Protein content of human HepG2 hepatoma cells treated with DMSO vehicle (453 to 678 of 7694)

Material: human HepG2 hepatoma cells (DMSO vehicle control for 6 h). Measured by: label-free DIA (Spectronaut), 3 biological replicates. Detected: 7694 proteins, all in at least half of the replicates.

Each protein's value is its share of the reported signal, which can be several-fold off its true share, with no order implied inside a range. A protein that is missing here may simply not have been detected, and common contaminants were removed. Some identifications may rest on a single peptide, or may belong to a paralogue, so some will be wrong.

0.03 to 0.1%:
- ACAA2
- ACSL3
- ACTN4
- ACTR3
- AK4
- AKR1B10
- ALDH1B1
- ALDH5A1
- APC
- ATP2A2
- ATP5PB
- CACNG6
- CAPRIN1
- COPB2
- COPG1
- CRIP1
- CTSB
- DAD1
- DCXR
- DNAJC11
- DNM1L
- DPYSL2
- DSTN
- ECH1
- EIF3B
- EIF3C
- EPHX1
- ETF1
- ETFA
- G3BP1
- GFPT2
- GMDS
- GNAI2
- GSS
- HCFC2
- HMGA2
- HSPA4
- KARS1
- LAMA5
- LMAN2
- MATR3
- MYL12B/MYL12A
- NARS1
- NEU1
- NME1
- NPEPPS
- PABPN1
- PPIAL4C
- PRDX4
- PRKCD
- PRPF19
- PSMB7
- PSMC1
- PSMC2
- PSPH
- PUF60
- PYGL
- RAB5A
- RAB5C
- RANBP1
- RCC1
- ROBO1
- RPS15
- RPS6KA3
- RSL1D1
- SAFB2
- SEC13
- SERPINH1
- SF3B3
- SLC25A6
- SLIRP
- SRM
- SUPT16H
- SYNCRIP
- TFRC
- TRIP12
- TXN
- U2AF2
- UGGT1
- UGP2
- WDR77

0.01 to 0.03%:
- AARS1
- ACIN1
- ACO2
- ACSL4
- ACTR2
- AGXT
- AIFM1
- AK2
- AKR1C3
- ARHGAP18
- ASL
- ATAD3A
- ATP1B1
- ATP1B3
- BCAM
- BCLAF1
- BLMH
- BLVRA
- BZW1
- CCT5
- CDC37
- CDC42
- CDV3
- CES2
- CFL2
- COLGALT1
- COPZ1
- CORO1C
- COX4I1
- COX6C
- CPNE3
- CPPED1
- CPVL
- CRYZ
- CSNK2B
- CYB5R3
- DDB1
- DHX15
- DLST
- DNAJA2
- DNAJB1
- DYNC1H1
- ECI1
- EDF1
- EEF1B2
- EIF2S2
- EIF2S3
- EIF3A
- EIF3G
- EIF3H
- EIF4G1
- EIF5
- EIF5B
- EPPK1
- EZR
- FABP5
- FAH
- FBL
- FH
- FKBP1A
- FSCN1
- GARS1
- GLO1
- GLS
- GSPT1
- HAUS6
- HDGF
- HM13
- HNMT
- HNRNPAB
- HNRNPF
- HSD17B10
- IARS1
- IDI1
- IPO7
- KHSRP
- KPNA2
- MAT1A
- MCM3
- MGST2
- MVD
- MYDGF
- MYH10
- NIPSNAP1
- NUDT21
- PABPC4
- PARP1
- PDHB
- PDXDC1
- PEG10
- PPA1
- PRKCSH
- PRMT1
- PRMT5
- PRXL2A
- PSMB1
- PSMC5
- PSMD1
- PSMD11
- PTBP1
- RAB1A
- RAB3GAP1
- RAB6A
- RAC1
- RBM39
- RHOC
- RPL32
- RPS17
- RPS29
- RTCB
- RUVBL2
- SAFB
- SEC22B
- SNRPA
- SNRPA1
- SNRPD1
- SNRPG
- SPCS2
- SPTBN1
- SRRM2
- SSR3
- SSRP1
- STARD10
- STAU1
- STMN1
- STT3B
- SUCLG1
- SULT1A3/SULT1A4
- SUMO3
- TBC1D15
- TFAM
- TM9SF4
- TMA7
- TMED9
- TMT1A
- TOMM22
- TRA2B
- U2AF1
- UBE2I
- UQCRC2
- UQCRFS1
- USP5
- USP7
- VPS26A
- XPNPEP1